# Napsa (Napsin A aspartic peptidase), Rattus norvegicus

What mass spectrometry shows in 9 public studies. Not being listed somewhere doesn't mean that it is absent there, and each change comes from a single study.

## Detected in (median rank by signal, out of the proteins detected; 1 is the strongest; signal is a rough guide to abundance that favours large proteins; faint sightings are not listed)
* urine — no. 59 of 1900 (1 study)
* kidney tubules — no. 220 of 5900 (1 study)
* NR8383 cells — no. 340 of 6000 (1 study)
* glomerulus — no. 390 of 6200 (1 study)
* kidney — no. 420 of 6200 (4 studies, 260 to 1100)
* bronchoalveolar lavage fluid — no. 200 of 1100 (1 study)
* lung — no. 1300 of 7600 (2 studies, 860 to 1800)

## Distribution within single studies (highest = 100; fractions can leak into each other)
* kidney 100, lung 43
* microvascular fragment spheroids 100, angiotumoroids 44

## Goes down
* angiotumoroid (tumor cells plus microvascular fragments) vs microvascular fragment spheroid — angiotumoroids of primary rat breast tumor cells co-cultured with adipose-derived microvascular fragments in low-attachment culture vs spheroids of rat adipose-derived microvascular fragments grown in low-attachment culture — 2.3-fold (n=4)

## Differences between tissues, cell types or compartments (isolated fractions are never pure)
* kidney vs liver — Rattus norvegicus — quantified only in kidney (n=3)
* tubules vs glomeruli, after ex vivo perifusion — Rattus norvegicus — 3.1-fold higher (n=3)
* lung vs kidney — Rattus norvegicus — 2.5-fold lower (n=4)
* testis vs kidney — Rattus norvegicus — quantified only in kidney (n=4)